== PP_1876 – ATP/GTP-binding protein of the AAA+ family in Pseudomonas putida ==

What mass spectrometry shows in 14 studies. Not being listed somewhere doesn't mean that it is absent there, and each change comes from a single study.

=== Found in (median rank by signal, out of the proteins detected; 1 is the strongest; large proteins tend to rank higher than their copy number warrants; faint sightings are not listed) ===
- cultured cells — #640 of 2000 (14 studies, middle half 550 to 820)

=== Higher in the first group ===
- acetate vs glucose as carbon source [Pseudomonas putida KT2440 wild-type strain cultures]: 3.8× (n=3)
- glucose with acetate vs glucose alone [Pseudomonas putida KT2440 wild-type strain cultures]: 3× (n=3)
- 0.2 mM NaF vs no NaF in crcB deletion [Pseudomonas putida KT2440 cells in early exponential growth]: 1.6× (n=3)